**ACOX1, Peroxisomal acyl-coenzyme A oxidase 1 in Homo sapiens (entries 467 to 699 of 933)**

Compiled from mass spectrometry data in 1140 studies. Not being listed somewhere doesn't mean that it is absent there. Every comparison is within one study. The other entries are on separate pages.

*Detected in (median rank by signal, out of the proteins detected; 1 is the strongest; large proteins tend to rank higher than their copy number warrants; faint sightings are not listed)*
Mast97 cells  #2900 of 8700 (1 study)
SW480 and SW620 cells  #1900 of 3700 (1 study)
alveolar type 2 epithelial cells  #1600 of 2600 (1 study)
articular chondrocytes  #2600 of 7200 (1 study)
cardiac endothelial cells  #2800 of 8400 (1 study)
WaGa cells (Homo sapiens with Merkel cell polyomavirus)  #2000 of 4200 (1 study)
HEK293T cells (Homo sapiens with Severe acute respiratory syndrome coronavirus 2)  #2300 of 5200 (1 study)
RPE1 cells  #2100 of 4600 (3 studies, 1700 to 2400)
cardiac fibroblasts  #1800 of 3200 (2 studies, 1500 to 2000)
AML blasts  #2400 of 5800 (2 studies, 2100 to 2700)
lung tumor  #2100 of 4700 (5 studies, 910 to 2400)
SNU-387 cells  #2500 of 6300 (2 studies)
HEL92.1.7 cells  #2400 of 5800 (1 study)
internal thoracic artery endothelial cells  #1700 of 3000 (1 study)
LP-1 cells  #2800 of 8100 (1 study)
AMO-1 cells  #2300 of 5300 (1 study)
iPSC-derived cardiomyocytes  #2500 of 6200 (5 studies, 1600 to 3000)
Ramos cells  #2300 of 5500 (4 studies, 1800 to 2900)
SCC-25 cells  #1800 of 3300 (1 study)
HEK293T cells  #2400 of 5700 (34 studies, middle half 2100 to 2900)
CD34+ bone marrow cells  #2000 of 4100 (1 study)
aortic endothelial cells  #2500 of 6100 (2 studies, 1700 to 3300)
thoracic aorta  #2600 of 6800 (1 study)
coronary artery smooth muscle cells  #2000 of 3800 (1 study)
MDA-MB-231 cells  #2400 of 5600 (23 studies, middle half 1700 to 2800)
pluripotent stem cell-derived neurons  #2000 of 4100 (1 study)
pancreatic islets  #2400 of 5800 (2 studies, 1500 to 3400)
1BR3-hTERT cells  #2700 of 7400 (1 study)
gingival crevicular fluid (Homo sapiens with microbial community)  #1600 of 2500 (1 study)
T cells  #2000 of 3900 (6 studies, 1000 to 3300)
LN-229 cells  #1700 of 2900 (1 study)
anus  #1600 of 2600 (1 study)
nasal epithelium ALI culture (Homo sapiens with Severe acute respiratory syndrome coronavirus 2)  #2100 of 4300 (1 study)
cerebral cortex  #2400 of 5600 (3 studies, 2000 to 2900)
A549-ACE2 cells (Homo sapiens with Severe acute respiratory syndrome coronavirus 2)  #2400 of 5700 (3 studies, 1000 to 2900)
pelvis  #2400 of 5400 (1 study)
SNU-C5 cells  #2900 of 8000 (1 study)
right atrium  #2400 of 5200 (2 studies, 2300 to 2400)
BJ-5ta cells  #2600 of 6400 (1 study)
A549-ACE2 cells  #2500 of 5700 (3 studies, 920 to 2900)
HCT-15 cells  #2500 of 5900 (2 studies, 1200 to 3800)
epithelium overlying fibroblastic foci  #1600 of 2500 (1 study)
AC16 cells  #2600 of 6500 (2 studies, 2300 to 3000)
adrenal medulla  #1600 of 2400 (1 study)
LOUCY cells  #2000 of 3600 (1 study)
nasal epithelium ALI culture  #2200 of 4300 (1 study)
SF188 cells  #1700 of 2800 (1 study)
high-grade glioma  #2200 of 4600 (1 study)
PL-21 cells  #2500 of 5700 (1 study)
mammary xenograft tumor (Homo sapiens with Mus musculus)  #3000 of 8100 (1 study)
blood outgrowth endothelial cells  #3000 of 8300 (1 study)
OV81.2 cells  #2800 of 7200 (1 study)
VCaP cells  #2600 of 6300 (2 studies, 1900 to 3300)
MOLT-4 cells  #2500 of 5600 (2 studies, 2200 to 2700)
cerebellum  #2000 of 3500 (4 studies, 1600 to 2600)
embryonic stem cells  #2800 of 7200 (5 studies, 1900 to 4000)
A375 cells  #2600 of 6000 (10 studies, middle half 2300 to 3000)
OKF6/TERT1 cells  #2200 of 4100 (1 study)
CD4+ T cells  #2900 of 7700 (2 studies, 1500 to 4300)
dentate gyrus  #2300 of 4900 (1 study)
iPSC-derived neuronal cells  #2900 of 7600 (1 study)
MDA-MB-415 cells  #2100 of 4000 (1 study)
hippocampus  #2400 of 5000 (2 studies, 2300 to 2400)
bone marrow plasma cells  #2600 of 5900 (1 study)
P12-ICHIKAWA cells  #2000 of 3300 (1 study)
A431/CCKBR cells  #2000 of 3500 (1 study)
adrenal gland  #2700 of 6300 (3 studies, 1900 to 3400)
CHME3 cells  #2100 of 3800 (1 study)
dorsolateral prefrontal cortex  #1800 of 2800 (1 study)
SD-1 cells  #2600 of 5700 (1 study)
SKM-1 cells  #2600 of 6000 (1 study)
cytotrophoblast progenitor cells  #1800 of 2900 (1 study)
Caco-2 cells (Homo sapiens with Severe acute respiratory syndrome coronavirus 2)  #2400 of 5100 (4 studies, 1900 to 2800)
SK-N-BE(2) cells (Homo sapiens with Human alphaherpesvirus 3)  #2600 of 5600 (1 study)
cardiac microtissue  #2000 of 3300 (1 study)
A549 cells (Homo sapiens with Severe acute respiratory syndrome coronavirus 2)  #2200 of 4100 (4 studies, 1200 to 3000)
exocrine pancreas parenchyma  #2700 of 5900 (1 study)
RC-K8 cells  #3100 of 7800 (1 study)
CuFi-5 cells  #2100 of 3700 (1 study)
frontal cortex  #2200 of 3900 (4 studies, 1600 to 3300)
temporal cortex  #2500 of 4800 (2 studies, 2400 to 2500)
pluripotent stem cells  #2700 of 5600 (1 study)
blastocyst  #2700 of 5800 (1 study)
KM12 cells  #2600 of 5500 (2 studies, 910 to 4300)
SW1990 cells  #3000 of 7000 (1 study)
MM.1S cells  #2800 of 6400 (6 studies, 2300 to 4500)
SCC61 cells  #2100 of 3300 (1 study)
OCI-AML2 cells  #2600 of 5200 (2 studies, 2500 to 2700)
transplanted colon organoids  #2400 of 4700 (1 study)
pancreatic stellate cells  #2300 of 4200 (1 study)
brainstem  #2300 of 4000 (1 study)
leukemic stem/progenitor cells  #3200 of 7800 (1 study)
neural stem cells  #3300 of 8400 (2 studies, 2500 to 4100)
brain endothelial cells  #3300 of 8500 (1 study)
meninges  #2000 of 3100 (1 study)
MO3.13 cells  #2000 of 3200 (1 study)
CD34+ hematopoietic stem/progenitor cells  #3100 of 7000 (1 study)
parietal cortex  #2200 of 3700 (1 study)
SK-MEL-239 cells  #2500 of 4700 (1 study)
Expi293F cells  #2200 of 3400 (1 study)
stem cell-derived cardiomyocyte aggregates  #2300 of 4000 (1 study)
sensorimotor cortex  #2100 of 3200 (1 study)
foreskin fibroblasts  #3200 of 7200 (1 study)
MKL-1 cells (Homo sapiens with Merkel cell polyomavirus)  #2300 of 3900 (1 study)
bone marrow mesenchymal stromal cells  #2600 of 4800 (2 studies, 2000 to 3200)
HPAF-II cells  #2600 of 4900 (1 study)
HPNE cells  #2600 of 4900 (1 study)
myocardium  #2900 of 6000 (1 study)
K029A cells  #3100 of 6600 (1 study)
THP-1 cells (Homo sapiens with Mycobacterium marinum)  #2100 of 3100 (1 study)
MNT-1 cells  #2900 of 5800 (2 studies, 2200 to 3500)
perirhinal cortex  #2600 of 4900 (1 study)
RPMI-8226 cells  #3000 of 6200 (2 studies, 2800 to 3200)
DKFZ-BT40 cells  #2800 of 5600 (1 study)
pleura  #2800 of 5500 (1 study)
iPS cells  #2500 of 4300 (3 studies, 2100 to 2900)
vertebra  #2900 of 5700 (1 study)
stem cell-derived cerebral organoids  #2800 of 5600 (1 study)
CD8+ CAR-T cells  #3000 of 6400 (1 study)
CCRF-CEM cells  #2300 of 3600 (1 study)
skull  #2700 of 5100 (1 study)
tumor  #3000 of 6200 (1 study)
entorhinal cortex  #2700 of 4800 (1 study)
stem cell-derived islets  #2600 of 4700 (1 study)
A549-ACE2 cells (Homo sapiens with Severe acute respiratory syndrome-related coronavirus)  #2900 of 5700 (1 study)
Huh7 xenograft tumor (Homo sapiens with Mus musculus)  #2600 of 4400 (1 study)
A-498 cells  #3300 of 7400 (1 study)
pancreatic stroma  #2800 of 5300 (1 study)
liver endothelial cells  #3600 of 8400 (1 study)
AC16 cells (Homo sapiens with Severe acute respiratory syndrome coronavirus 2)  #2600 of 4400 (1 study)
induced pluripotent stem cells  #3400 of 7700 (12 studies, middle half 2400 to 3900)
SQ20B cells  #2200 of 3200 (1 study)
middle temporal gyrus  #2200 of 3200 (1 study)
SW48 cells  #2300 of 3400 (1 study)
skeletal muscle myotubes  #2200 of 3300 (1 study)
WM239A cells  #3300 of 7200 (1 study)
CA1 region of hippocampus  #2900 of 5300 (1 study)
occipital cortex  #2400 of 3800 (1 study)
endometrium  #2500 of 4000 (1 study)
thyroid gland  #2600 of 4100 (2 studies, 2500 to 2600)
LPS141 cells  #3300 of 6600 (1 study)
QBI-293 cells  #3300 of 7000 (1 study)
ChiPS4 cells  #2500 of 3900 (1 study)
tonsil  #2800 of 5000 (1 study)
HUVEC-CS cells  #3100 of 5900 (1 study)
ovarian clear cell carcinoma cells  #3200 of 6100 (1 study)
peripheral blood leukocytes  #2600 of 4100 (1 study)
iPSC-derived cardiac cells  #3400 of 6800 (1 study)
bone marrow mesenchymal progenitor cells  #2400 of 3500 (1 study)
skin-derived mast cells  #2600 of 4100 (1 study)
HBEC3-KT cells  #2800 of 4600 (1 study)
heart  #2700 of 4200 (1 study)
naive pluripotent stem cells  #2700 of 4300 (1 study)
iPSC-derived neurons  #3600 of 7500 (4 studies, 2000 to 3900)
143B cells  #2800 of 4500 (1 study)
DU145 cells  #3200 of 6200 (2 studies, 3100 to 3400)
keratinocytes  #2600 of 4100 (4 studies, 710 to 2800)
endothelial colony forming cells  #3800 of 8300 (1 study)
451Lu cells  #2600 of 4000 (1 study)
meibomian gland carcinoma cells  #2500 of 3800 (1 study)
telencephalic organoids  #3200 of 5900 (1 study)
HK-2 cells (Homo sapiens with Severe acute respiratory syndrome coronavirus 2)  #2800 of 4300 (1 study)
iPSC-derived midbrain progenitor cells  #3400 of 6700 (1 study)
cancer cell lines  #3500 of 6900 (2 studies, 2400 to 4600)
OCI-Ly1 cells  #3700 of 7900 (1 study)
BLM cells  #3700 of 7700 (1 study)
vertebra bone marrow  #3100 of 5400 (1 study)
PNT1A cells  #3100 of 5300 (1 study)
skull bone marrow  #2800 of 4300 (1 study)
head and neck squamous cell carcinoma tumor  #4100 of 9200 (1 study)
pelvis bone marrow  #3200 of 5500 (1 study)
lung adenocarcinoma cells  #3600 of 7100 (2 studies, 3300 to 4000)
Merkel cell carcinoma xenograft tumor (Homo sapiens with Mus musculus)  #4500 of 11000 (1 study)
SK-MEL-147 cells  #3900 of 8000 (1 study)
skeletal muscle  #2900 of 4400 (2 studies, 2500 to 3200)
MFM223 and MDA-MB-231 cells  #3600 of 6900 (1 study)
hESC-derived organoids  #3700 of 7200 (1 study)
interventricular septum  #3200 of 5400 (1 study)
H460 cells  #3600 of 6500 (1 study)
SK-MEL-2 cells  #3600 of 6600 (1 study)
aortic smooth muscle cells  #3200 of 5300 (1 study)
synovial membrane  #3700 of 7000 (1 study)
kidney organoids  #2900 of 4200 (1 study)
LX-2 cells  #3900 of 7300 (2 studies, 3200 to 4600)
low-grade serous ovarian carcinoma cell lines  #3400 of 5500 (1 study)
SK-N-BE(2)-C cells  #3100 of 4700 (1 study)
tumor pericytes  #3400 of 5600 (1 study)
RCC4 cells  #3700 of 6300 (1 study)
NT2-D1 cells  #3200 of 4800 (1 study)
SK-N-BE(2) cells  #3700 of 6600 (2 studies, 2800 to 4600)
SEM cells  #4200 of 8100 (1 study)
mobilized peripheral blood CD34+ cells  #4300 of 8300 (1 study)
MD55A3 cells  #4300 of 7700 (1 study)
T24 cells  #3800 of 5700 (3 studies, 2000 to 3800)
JeKo-1 cells  #3700 of 5500 (1 study)
HMy2.C1R cells  #4500 of 7700 (1 study)
EBC-1 cells  #4900 of 7100 (1 study)
embryoid bodies  #5000 of 7200 (1 study)

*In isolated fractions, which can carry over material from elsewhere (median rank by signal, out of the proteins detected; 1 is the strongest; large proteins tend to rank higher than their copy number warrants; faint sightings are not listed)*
MRC-5 cells, extracellular vesicles  #32 of 830 (1 study)
PC-3 cells, membranes  #100 of 4600 (1 study)
liver, mitochondria  #52 of 480 (1 study)
retinal pigment epithelium, mitochondria-enriched fraction  #160 of 4100 (1 study)
liver, low-speed pellet  #170 of 3600 (1 study)
HAP1 cells, mitochondria  #200 of 2700 (1 study)
K562 cells, mitochondria  #230 of 3100 (1 study)
skin, amyloid fibril extract  #200 of 1900 (1 study)
angular gyrus, sarkosyl-insoluble fraction  #470 of 7500 (1 study)
K562 cells, mitochondria insoluble fraction  #290 of 2700 (1 study)
liver, microsomes  #380 of 3800 (1 study)
pancreatic cancer cell lines, cell surface  #380 of 3600 (1 study)
metastatic melanoma tissue, extracellular vesicles  #520 of 6000 (1 study)
K562 cells, lysosomal insoluble fraction  #410 of 3600 (1 study)
adipocytes, mitochondria  #320 of 2000 (1 study)
glioblastoma cells, mitochondria-associated membranes  #640 of 7500 (1 study)
HCT116 cells, nucleus  #550 of 4700 (1 study)
SK-BR-3 cells, membranes  #470 of 2500 (1 study)
hippocampus, RIPA buffer extract  #620 of 4200 (1 study)
HEK293T cells, mitochondria  #510 of 2900 (1 study)
HCT116 cells, cytoplasm  #520 of 2700 (1 study)
HCT116 cells, membranes  #620 of 3800 (1 study)
hippocampus, lysis buffer extract  #660 of 4300 (1 study)
HEK293T cells, REEP5-positive ER membrane vesicles  #620 of 3700 (1 study)
fibroblasts, organelles  #840 of 6700 (1 study)
naive pluripotent stem cells, chromatin  #780 of 5600 (1 study)
U2OS cells, mitochondria  #480 of 2100 (1 study)
fibroblasts, mitochondria  #530 of 2300 (1 study)
iPSC-derived cardiac fibroblast matrix, decellularized extracellular matrix  #840 of 5700 (1 study)
fibroblasts, organelles (Homo sapiens with Murine respirovirus)  #930 of 6700 (1 study)
liver, RIPA-insoluble fraction  #460 of 1600 (1 study)
kidney tubulointerstitium, cellular fraction  #530 of 2000 (1 study)
glomerulus, cellular fraction  #580 of 2300 (1 study)
NB-EBC1 cells, plasma membrane  #880 of 5000 (1 study)
IMR-90 cells, soluble fraction  #1100 of 7100 (1 study)